I79_016741, Neutral alpha-glucosidase AB, Cricetulus griseus

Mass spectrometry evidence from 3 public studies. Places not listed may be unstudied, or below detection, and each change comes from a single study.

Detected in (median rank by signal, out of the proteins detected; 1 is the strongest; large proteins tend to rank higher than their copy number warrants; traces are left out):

CHO cells	no. 110 of 1100 (1 study)
V79 cells	no. 220 of 2200 (1 study)

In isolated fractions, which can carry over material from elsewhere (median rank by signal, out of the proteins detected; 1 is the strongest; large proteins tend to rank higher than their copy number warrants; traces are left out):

CHO cells, subcellular fractions pooled	no. 120 of 4600 (1 study)